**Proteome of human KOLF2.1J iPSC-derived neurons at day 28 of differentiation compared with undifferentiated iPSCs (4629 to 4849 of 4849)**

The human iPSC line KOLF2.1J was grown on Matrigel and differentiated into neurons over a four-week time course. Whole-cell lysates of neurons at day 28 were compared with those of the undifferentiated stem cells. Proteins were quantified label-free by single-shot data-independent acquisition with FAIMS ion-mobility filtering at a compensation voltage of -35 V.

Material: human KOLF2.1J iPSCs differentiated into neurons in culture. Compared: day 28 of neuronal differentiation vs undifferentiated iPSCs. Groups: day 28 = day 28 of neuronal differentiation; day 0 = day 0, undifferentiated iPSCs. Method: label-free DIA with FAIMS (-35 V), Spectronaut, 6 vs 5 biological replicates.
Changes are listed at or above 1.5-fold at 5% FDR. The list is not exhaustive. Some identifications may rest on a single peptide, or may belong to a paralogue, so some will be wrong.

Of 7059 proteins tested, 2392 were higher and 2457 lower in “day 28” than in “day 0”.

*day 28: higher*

| gene | protein name | factor | same direction in | q |
| --- | --- | --- | --- | --- |
| ARL2BP | ADP-ribosylation factor-like protein 2-binding protein | 1.6-fold | 6/6 | 0.01 |
| CRABP2 | Cellular retinoic acid-binding protein 2 | 1.6-fold | 6/6 | 3e-05 |
| ATP13A2 | Polyamine-transporting ATPase 13A2 | 1.6-fold | 6/6 | 0.0007 |
| MKRN1 | E3 ubiquitin-protein ligase makorin-1 | 1.6-fold | 6/6 | 0.003 |
| GID8 | Glucose-induced degradation protein 8 homolog | 1.6-fold | 2/2 | 0.02 |
| RUNX1T1 | Protein CBFA2T1 | 1.6-fold | 3/3 | 0.008 |
| NUDT2 | Bis(5'-nucleosyl)-tetraphosphatase [asymmetrical] | 1.6-fold | 6/6 | 0.0002 |
| PIGA | Phosphatidylinositol N-acetylglucosaminyltransferase subunit A | 1.6-fold | 6/6 | 0.002 |
| NECTIN1 | Nectin-1 | 1.6-fold | 6/6 | 3e-05 |
| ATP5PD | ATP synthase peripheral stalk subunit d, mitochondrial | 1.6-fold | 5/6 | 0.02 |
| NDUFAF3 | NADH dehydrogenase [ubiquinone] 1 alpha subcomplex assembly factor 3 | 1.6-fold | 6/6 | 0.0001 |
| SNRNP27 | U4/U6.U5 small nuclear ribonucleoprotein 27 kDa protein | 1.6-fold | 5/6 | 0.03 |
| NDUFA13 | NADH dehydrogenase [ubiquinone] 1 alpha subcomplex subunit 13 | 1.6-fold | 6/6 | 0.0004 |
| AFDN | Afadin | 1.6-fold | 6/6 | 2e-06 |
| TSC2 | Tuberin | 1.6-fold | 6/6 | 4e-06 |
| SYNRG | Synergin gamma | 1.6-fold | 6/6 | 0.006 |
| PPP5C | Serine/threonine-protein phosphatase 5 | 1.6-fold | 6/6 | 3e-06 |
| AHNAK2 | Protein AHNAK2 | 1.6-fold | 6/6 | 0.003 |
| USP24 | Ubiquitin carboxyl-terminal hydrolase 24 | 1.6-fold | 6/6 | 2e-07 |
| PBRM1 | Protein polybromo-1 | 1.6-fold | 5/6 | 0.01 |
| MFN2 | Mitofusin-2 | 1.6-fold | 6/6 | 1e-06 |
| HMGCL | Hydroxymethylglutaryl-CoA lyase, mitochondrial | 1.6-fold | 6/6 | 0.0003 |
| SGTA | Small glutamine-rich tetratricopeptide repeat-containing protein alpha | 1.6-fold | 6/6 | 0.005 |
| GAMT | Guanidinoacetate N-methyltransferase | 1.6-fold | 6/6 | 0.0002 |
| TIMM22 | Mitochondrial import inner membrane translocase subunit Tim22 | 1.6-fold | 6/6 | 3e-06 |
| SLC35F6 | Solute carrier family 35 member F6 | 1.6-fold | 6/6 | 0.003 |
| ETFB | Electron transfer flavoprotein subunit beta | 1.6-fold | 6/6 | 8e-06 |
| FBXW9 | F-box/WD repeat-containing protein 9 | 1.6-fold | 6/6 | 0.004 |
| TRIM21 | E3 ubiquitin-protein ligase TRIM21 | 1.6-fold | 6/6 | 0.004 |
| LCLAT1 | Lysocardiolipin acyltransferase 1 | 1.6-fold | 6/6 | 0.002 |
| GARS1 | Glycine--tRNA ligase | 1.6-fold | 6/6 | 3e-05 |
| ZNF148 | Zinc finger protein 148 | 1.6-fold | 5/5 | 0.01 |
| GSTP1 | Glutathione S-transferase P | 1.6-fold | 6/6 | 4e-05 |
| SNX3 | Sorting nexin-3 | 1.6-fold | 6/6 | 2e-05 |
| DCAKD | Dephospho-CoA kinase domain-containing protein | 1.6-fold | 6/6 | 0.005 |
| PSAP | Prosaposin | 1.6-fold | 5/6 | 0.005 |
| VPS51 | Vacuolar protein sorting-associated protein 51 homolog | 1.6-fold | 6/6 | 2e-05 |
| EIF2B5 | Translation initiation factor eIF2B subunit epsilon | 1.6-fold | 6/6 | 5e-08 |
| ACAA1 | 3-ketoacyl-CoA thiolase, peroxisomal | 1.6-fold | 6/6 | 8e-07 |
| NCOA1 | Nuclear receptor coactivator 1 | 1.6-fold | 5/5 | 0.04 |
| TNPO2 | Transportin-2 | 1.6-fold | 6/6 | 2e-05 |
| DNAJA4 | DnaJ homolog subfamily A member 4 | 1.6-fold | 6/6 | 0.02 |
| ZNF346 | Zinc finger protein 346 | 1.6-fold | 6/6 | 5e-06 |
| PDHX | Pyruvate dehydrogenase protein X component, mitochondrial | 1.6-fold | 6/6 | 0.004 |
| NSFL1C | NSFL1 cofactor p47 | 1.6-fold | 6/6 | 0.0002 |
| PFKFB4 | 6-phosphofructo-2-kinase/fructose-2,6-bisphosphatase 4 | 1.6-fold | 6/6 | 0.002 |
| UGGT1 | UDP-glucose:glycoprotein glucosyltransferase 1 | 1.6-fold | 6/6 | 2e-07 |
| MAGI1 | Membrane-associated guanylate kinase, WW and PDZ domain-containing protein 1 | 1.6-fold | 6/6 | 0.0001 |
| AIDA | Axin interactor, dorsalization-associated protein | 1.6-fold | 6/6 | 5e-06 |
| NDUFS1 | NADH-ubiquinone oxidoreductase 75 kDa subunit, mitochondrial | 1.6-fold | 6/6 | 1e-07 |
| SERPINB1 | Leukocyte elastase inhibitor | 1.6-fold | 6/6 | 0.0001 |
| GLB1 | Beta-galactosidase | 1.6-fold | 6/6 | 7e-07 |
| PGRMC2 | Membrane-associated progesterone receptor component 2 | 1.6-fold | 6/6 | 0.002 |
| GSTZ1 | Maleylacetoacetate isomerase | 1.6-fold | 6/6 | 0.002 |
| GNAI2 | Guanine nucleotide-binding protein G(i) subunit alpha-2 | 1.6-fold | 6/6 | 5e-07 |
| AKAP12 | A-kinase anchor protein 12 | 1.6-fold | 6/6 | 2e-06 |
| HEATR5B | HEAT repeat-containing protein 5B | 1.6-fold | 6/6 | 0.0001 |
| YARS1 | Tyrosine--tRNA ligase, cytoplasmic | 1.6-fold | 6/6 | 8e-08 |
| TRA2A | Transformer-2 protein homolog alpha | 1.6-fold | 6/6 | 0.001 |
| STAM2 | Signal transducing adapter molecule 2 | 1.6-fold | 4/5 | 0.03 |
| IGSF8 | Immunoglobulin superfamily member 8 | 1.6-fold | 6/6 | 2e-05 |
| ADAM11 | Disintegrin and metalloproteinase domain-containing protein 11 | 1.6-fold | 6/6 | 0.0002 |
| HMG20B | SWI/SNF-related matrix-associated actin-dependent regulator of chromatin subfamily E member 1-related | 1.6-fold | 4/4 | 0.04 |
| NT5C3A | Cytosolic 5'-nucleotidase 3A | 1.6-fold | 6/6 | 1e-05 |
| FEM1B | Protein fem-1 homolog B | 1.6-fold | 5/5 | 0.03 |
| FUNDC2 | FUN14 domain-containing protein 2 | 1.6-fold | 4/4 | 0.01 |
| MFHAS1 | Malignant fibrous histiocytoma-amplified sequence 1 | 1.6-fold | 6/6 | 0.007 |
| DAGLB | Diacylglycerol lipase-beta | 1.6-fold | 6/6 | 0.0006 |
| FAM20B | Glycosaminoglycan xylosylkinase | 1.6-fold | 6/6 | 0.0005 |
| ARHGEF7 | Rho guanine nucleotide exchange factor 7 | 1.6-fold | 6/6 | 0.0002 |
| NEK1 | Serine/threonine-protein kinase Nek1 | 1.6-fold | 6/6 | 0.001 |
| HSD17B10 | 3-hydroxyacyl-CoA dehydrogenase type-2 | 1.6-fold | 6/6 | 3e-05 |
| CYC1 | Cytochrome c1, heme protein, mitochondrial | 1.6-fold | 6/6 | 0.0001 |
| WIPI2 | WD repeat domain phosphoinositide-interacting protein 2 | 1.5-fold | 6/6 | 0.003 |
| YIF1B | Protein YIF1 | 1.5-fold | 6/6 | 0.0001 |
| UBA6 | Ubiquitin-like modifier-activating enzyme 6 | 1.5-fold | 6/6 | 3e-08 |
| PPP4R3B | Serine/threonine-protein phosphatase 4 regulatory subunit 3B | 1.5-fold | 5/6 | 0.004 |
| ZNF512B | Zinc finger protein 512B | 1.5-fold | 6/6 | 0.0001 |
| SMAD1 | Mothers against decapentaplegic homolog 1 | 1.5-fold | 6/6 | 1e-05 |
| PSMB5 | Proteasome subunit beta type-5 | 1.5-fold | 6/6 | 5e-05 |
| GRHPR | Glyoxylate reductase/hydroxypyruvate reductase | 1.5-fold | 6/6 | 0.0007 |
| PPIL3 | Peptidyl-prolyl cis-trans isomerase-like 3 | 1.5-fold | 6/6 | 5e-06 |
| DDT | D-dopachrome decarboxylase | 1.5-fold | 6/6 | 0.002 |
| STRIP1 | Striatin-interacting protein 1 | 1.5-fold | 6/6 | 2e-06 |
| LASP1 | LIM and SH3 domain protein 1 | 1.5-fold | 5/6 | 0.01 |
| GMPR2 | GMP reductase 2 | 1.5-fold | 6/6 | 2e-06 |
| TRAPPC4 | Trafficking protein particle complex subunit 4 | 1.5-fold | 6/6 | 7e-07 |
| NF1 | Neurofibromin | 1.5-fold | 6/6 | 6e-05 |
| FABP5 | Fatty acid-binding protein 5 | 1.5-fold | 6/6 | 0.0004 |
| RALGPS2 | Ras-specific guanine nucleotide-releasing factor RalGPS2 | 1.5-fold | 6/6 | 0.0002 |
| CARS2 | Probable cysteine--tRNA ligase, mitochondrial | 1.5-fold | 6/6 | 0.0001 |
| THOP1 | Thimet oligopeptidase | 1.5-fold | 6/6 | 2e-07 |
| KIF5B | Kinesin-1 heavy chain | 1.5-fold | 6/6 | 3e-07 |
| TMEM192 | Transmembrane protein 192 | 1.5-fold | 6/6 | 0.005 |
| MFF | Mitochondrial fission factor | 1.5-fold | 6/6 | 0.007 |
| SLC27A1 | Long-chain fatty acid transport protein 1 | 1.5-fold | 4/4 | 0.03 |
| COX5B | Cytochrome c oxidase subunit 5B, mitochondrial | 1.5-fold | 6/6 | 0.006 |
| SMYD3 | Histone-lysine N-methyltransferase SMYD3 | 1.5-fold | 6/6 | 0.0006 |
| KCTD2 | BTB/POZ domain-containing protein KCTD2 | 1.5-fold | 6/6 | 0.02 |
| AKAP9 | A-kinase anchor protein 9 | 1.5-fold | 6/6 | 0.0002 |
| TBC1D17 | TBC1 domain family member 17 | 1.5-fold | 6/6 | 0.0008 |
| CMIP | C-Maf-inducing protein | 1.5-fold | 6/6 | 0.01 |
| RAB18 | Ras-related protein Rab-18 | 1.5-fold | 6/6 | 3e-06 |
| FAT1 | Protocadherin Fat 1 | 1.5-fold | 6/6 | 0.002 |
| EXOC6 | Exocyst complex component 6 | 1.5-fold | 6/6 | 5e-05 |
| TFDP2 | Transcription factor Dp-2 | 1.5-fold | 5/5 | 0.0004 |
| PARP16 | Protein mono-ADP-ribosyltransferase PARP16 | 1.5-fold | 5/5 | 0.0006 |
| IDH3B | Isocitrate dehydrogenase [NAD] subunit beta, mitochondrial | 1.5-fold | 6/6 | 4e-06 |
| VBP1 | Prefoldin subunit 3 | 1.5-fold | 6/6 | 0.01 |
| RBCK1 | RanBP-type and C3HC4-type zinc finger-containing protein 1 | 1.5-fold | 3/3 | 0.04 |
| CLMN | Calmin | 1.5-fold | 6/6 | 0.008 |
| ZNF385A | Zinc finger protein 385A | 1.5-fold | 5/5 | 0.02 |
| PGD | 6-phosphogluconate dehydrogenase, decarboxylating | 1.5-fold | 6/6 | 1e-06 |
| SLC7A5 | Large neutral amino acids transporter small subunit 1 | 1.5-fold | 6/6 | 0.006 |
| CAPN7 | Calpain-7 | 1.5-fold | 6/6 | 3e-05 |
| MT-ND3 | NADH-ubiquinone oxidoreductase chain 3 | 1.5-fold | 6/6 | 0.002 |
| ZCCHC17 | Zinc finger CCHC domain-containing protein 17 | 1.5-fold | 5/6 | 0.01 |
| ZFYVE16 | Zinc finger FYVE domain-containing protein 16 | 1.5-fold | 4/4 | 0.002 |

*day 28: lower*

| gene | protein name | factor | same direction in | q |
| --- | --- | --- | --- | --- |
| ITSN2 | Intersectin-2 | 1.6-fold | 6/6 | 0.01 |
| PMM2 | Phosphomannomutase 2 | 1.6-fold | 6/6 | 7e-06 |
| SKIC2 | Superkiller complex protein 2 | 1.6-fold | 6/6 | 9e-07 |
| MRPS22 | Small ribosomal subunit protein mS22 | 1.6-fold | 6/6 | 0.0001 |
| RBM12B | RNA-binding protein 12B | 1.6-fold | 6/6 | 0.0003 |
| PRMT5 | Protein arginine N-methyltransferase 5 | 1.6-fold | 6/6 | 4e-06 |
| CBLL1 | E3 ubiquitin-protein ligase Hakai | 1.6-fold | 6/6 | 9e-07 |
| NXN | Nucleoredoxin | 1.6-fold | 6/6 | 3e-06 |
| PDK3 | [Pyruvate dehydrogenase (acetyl-transferring)] kinase isozyme 3, mitochondrial | 1.6-fold | 6/6 | 2e-05 |
| PPP1R8 | Nuclear inhibitor of protein phosphatase 1 | 1.6-fold | 6/6 | 8e-06 |
| SDC2 | Syndecan-2 | 1.6-fold | 5/5 | 0.02 |
| MTHFD2 | Bifunctional methylenetetrahydrofolate dehydrogenase/cyclohydrolase, mitochondrial | 1.6-fold | 5/6 | 0.02 |
| RNF20 | E3 ubiquitin-protein ligase BRE1A | 1.6-fold | 6/6 | 2e-05 |
| PCBP2 | Poly(rC)-binding protein 2 | 1.6-fold | 6/6 | 4e-06 |
| CMTR1 | Cap-specific mRNA (nucleoside-2'-O-)-methyltransferase 1 | 1.6-fold | 6/6 | 2e-06 |
| RPS27 | Small ribosomal subunit protein eS27 | 1.6-fold | 6/6 | 9e-05 |
| CENPB | Major centromere autoantigen B | 1.6-fold | 3/3 | 0.02 |
| CDKN2AIP | CDKN2A-interacting protein | 1.6-fold | 6/6 | 0.001 |
| SPG11 | Spatacsin | 1.6-fold | 6/6 | 0.002 |
| SLC2A3 | Solute carrier family 2, facilitated glucose transporter member 3 | 1.6-fold | 6/6 | 0.0001 |
| KARS1 | Lysine--tRNA ligase | 1.6-fold | 6/6 | 0.0007 |
| TADA3 | Transcriptional adapter 3 | 1.6-fold | 3/3 | 0.01 |
| FBXO7 | F-box only protein 7 | 1.6-fold | 6/6 | 3e-06 |
| MSMO1 | Methylsterol monooxygenase 1 | 1.6-fold | 6/6 | 1e-06 |
| ULK1 | Serine/threonine-protein kinase ULK1 | 1.6-fold | 6/6 | 0.006 |
| OXA1L | Mitochondrial inner membrane protein OXA1L | 1.6-fold | 6/6 | 2e-05 |
| POFUT1 | GDP-fucose protein O-fucosyltransferase 1 | 1.6-fold | 6/6 | 0.0005 |
| TIMM13 | Mitochondrial import inner membrane translocase subunit Tim13 | 1.6-fold | 6/6 | 0.007 |
| ALG1 | Chitobiosyldiphosphodolichol beta-mannosyltransferase | 1.6-fold | 6/6 | 2e-06 |
| BTF3 | Transcription factor BTF3 | 1.6-fold | 6/6 | 0.0003 |
| ADSS2 | Adenylosuccinate synthetase isozyme 2 | 1.6-fold | 6/6 | 4e-08 |
| TIMM29 | Mitochondrial import inner membrane translocase subunit Tim29 | 1.6-fold | 6/6 | 0.003 |
| NSMCE4A | Non-structural maintenance of chromosomes element 4 homolog A | 1.6-fold | 6/6 | 0.001 |
| ILF2 | Interleukin enhancer-binding factor 2 | 1.6-fold | 6/6 | 8e-08 |
| JUP | Junction plakoglobin | 1.6-fold | 6/6 | 1e-05 |
| DHTKD1 | 2-oxoadipate dehydrogenase complex component E1 | 1.6-fold | 4/4 | 0.03 |
| RPL29 | Large ribosomal subunit protein eL29 | 1.6-fold | 6/6 | 0.002 |
| BICRA | BRD4-interacting chromatin-remodeling complex-associated protein | 1.6-fold | 5/5 | 0.001 |
| RBM4 | RNA-binding protein 4 | 1.6-fold | 6/6 | 1e-07 |
| RPL7A | Large ribosomal subunit protein eL8 | 1.5-fold | 5/6 | 0.001 |
| RIDA | 2-iminobutanoate/2-iminopropanoate deaminase | 1.5-fold | 6/6 | 0.0005 |
| NEDD4 | E3 ubiquitin-protein ligase NEDD4 | 1.5-fold | 3/3 | 0.04 |
| MSL2 | E3 ubiquitin-protein ligase MSL2 | 1.5-fold | 6/6 | 0.004 |
| SRP14 | Signal recognition particle 14 kDa protein | 1.5-fold | 6/6 | 2e-06 |
| LUC7L3 | Luc7-like protein 3 | 1.5-fold | 6/6 | 0.0004 |
| PRCP | Lysosomal Pro-X carboxypeptidase | 1.5-fold | 6/6 | 0.006 |
| VPS13D | Intermembrane lipid transfer protein VPS13D | 1.5-fold | 5/5 | 0.03 |
| PSMD8 | 26S proteasome non-ATPase regulatory subunit 8 | 1.5-fold | 6/6 | 0.02 |
| PRPF19 | Pre-mRNA-processing factor 19 | 1.5-fold | 6/6 | 2e-06 |
| C6orf47 | Uncharacterized protein C6orf47 | 1.5-fold | 5/5 | 7e-05 |
| ORC5 | Origin recognition complex subunit 5 | 1.5-fold | 6/6 | 0.008 |
| ANXA7 | Annexin A7 | 1.5-fold | 6/6 | 0.0004 |
| SCML2 | Sex comb on midleg-like protein 2 | 1.5-fold | 6/6 | 2e-05 |
| CXXC1 | CXXC-type zinc finger protein 1 | 1.5-fold | 6/6 | 0.002 |
| SEC23B | Protein transport protein Sec23B | 1.5-fold | 6/6 | 6e-06 |
| CRYZ | Quinone oxidoreductase | 1.5-fold | 6/6 | 7e-08 |
| TBC1D2B | TBC1 domain family member 2B | 1.5-fold | 6/6 | 0.003 |
| PSPH | Phosphoserine phosphatase | 1.5-fold | 6/6 | 0.0006 |
| FASTKD5 | FAST kinase domain-containing protein 5, mitochondrial | 1.5-fold | 6/6 | 0.0004 |
| DAP3 | Small ribosomal subunit protein mS29 | 1.5-fold | 6/6 | 4e-05 |
| E9PSI1 | Transmembrane 9 superfamily member | 1.5-fold | 6/6 | 0.0002 |
| SERPINE2 | Glia-derived nexin | 1.5-fold | 6/6 | 0.005 |
| USP11 | Ubiquitin carboxyl-terminal hydrolase 11 | 1.5-fold | 6/6 | 1e-05 |
| SNRPD1 | Small nuclear ribonucleoprotein Sm D1 | 1.5-fold | 6/6 | 3e-05 |
| G3BP2 | Ras GTPase-activating protein-binding protein 2 | 1.5-fold | 6/6 | 0.0006 |
| NCOR1 | Nuclear receptor corepressor 1 | 1.5-fold | 6/6 | 0.02 |
| MAP4K3 | Mitogen-activated protein kinase kinase kinase kinase 3 | 1.5-fold | 6/6 | 0.01 |
| TARDBP | TAR DNA-binding protein 43 | 1.5-fold | 6/6 | 9e-07 |
| PRRC2B | Protein PRRC2B | 1.5-fold | 6/6 | 9e-05 |
| SMARCB1 | SWI/SNF-related matrix-associated actin-dependent regulator of chromatin subfamily B member 1 | 1.5-fold | 6/6 | 8e-07 |
| CEPT1 | Choline/ethanolaminephosphotransferase 1 | 1.5-fold | 6/6 | 1e-06 |
| SRSF5 | Serine/arginine-rich splicing factor 5 | 1.5-fold | 6/6 | 0.005 |
| NONO | Non-POU domain-containing octamer-binding protein | 1.5-fold | 6/6 | 0.0001 |
| LTN1 | E3 ubiquitin-protein ligase listerin | 1.5-fold | 6/6 | 2e-05 |
| ERMP1 | Endoplasmic reticulum metallopeptidase 1 | 1.5-fold | 6/6 | 1e-06 |
| TBL1XR1 | F-box-like/WD repeat-containing protein TBL1XR1 | 1.5-fold | 6/6 | 8e-05 |
| UBE2O | (E3-independent) E2 ubiquitin-conjugating enzyme | 1.5-fold | 6/6 | 2e-06 |
| SAMD4B | Protein Smaug homolog 2 | 1.5-fold | 6/6 | 0.004 |
| AHCY | Adenosylhomocysteinase | 1.5-fold | 6/6 | 2e-05 |
| NAA25 | N-alpha-acetyltransferase 25, NatB auxiliary subunit | 1.5-fold | 6/6 | 0.01 |
| LARS1 | Leucine--tRNA ligase, cytoplasmic | 1.5-fold | 6/6 | 5e-06 |
| WDR77 | Methylosome protein WDR77 | 1.5-fold | 6/6 | 2e-08 |
| MAP4K2 | Mitogen-activated protein kinase kinase kinase kinase 2 | 1.5-fold | 6/6 | 0.006 |
| TRIM33 | E3 ubiquitin-protein ligase TRIM33 | 1.5-fold | 6/6 | 0.0001 |
| PTPRK | Receptor-type tyrosine-protein phosphatase kappa | 1.5-fold | 6/6 | 0.0003 |
| PPT1 | Palmitoyl-protein thioesterase 1 | 1.5-fold | 6/6 | 6e-06 |
| POLR2H | DNA-directed RNA polymerases I, II, and III subunit RPABC3 | 1.5-fold | 4/4 | 0.006 |
| LRPPRC | Leucine-rich PPR motif-containing protein, mitochondrial | 1.5-fold | 6/6 | 9e-07 |
| PAFAH2 | Platelet-activating factor acetylhydrolase 2, cytoplasmic | 1.5-fold | 6/6 | 0.0005 |
| MRPL16 | Large ribosomal subunit protein uL16m | 1.5-fold | 6/6 | 2e-05 |
| AKAP1 | A-kinase anchor protein 1, mitochondrial | 1.5-fold | 6/6 | 1e-05 |
| GPRC5B | G-protein coupled receptor family C group 5 member B | 1.5-fold | 5/5 | 0.002 |
| DDX39B | Spliceosome RNA helicase DDX39B | 1.5-fold | 6/6 | 3e-05 |
| PTBP3 | Polypyrimidine tract-binding protein 3 | 1.5-fold | 6/6 | 0.0002 |
| ANAPC2 | Anaphase-promoting complex subunit 2 | 1.5-fold | 6/6 | 0.002 |
| SGPL1 | Sphingosine-1-phosphate lyase 1 | 1.5-fold | 6/6 | 7e-06 |
| UBE2K | Ubiquitin-conjugating enzyme E2 K | 1.5-fold | 6/6 | 0.0005 |
| PPP4C | Serine/threonine-protein phosphatase 4 catalytic subunit | 1.5-fold | 6/6 | 0.003 |
| POLR1F | DNA-directed RNA polymerase I subunit RPA43 | 1.5-fold | 6/6 | 0.006 |
| LYRM4 | LYR motif-containing protein 4 | 1.5-fold | 5/5 | 0.0003 |
| DECR1 | 2,4-dienoyl-CoA reductase [(3E)-enoyl-CoA-producing], mitochondrial | 1.5-fold | 5/5 | 0.05 |
| TMEM135 | Transmembrane protein 135 | 1.5-fold | 2/2 | 0.04 |
| RPL8 | Large ribosomal subunit protein uL2 | 1.5-fold | 6/6 | 0.03 |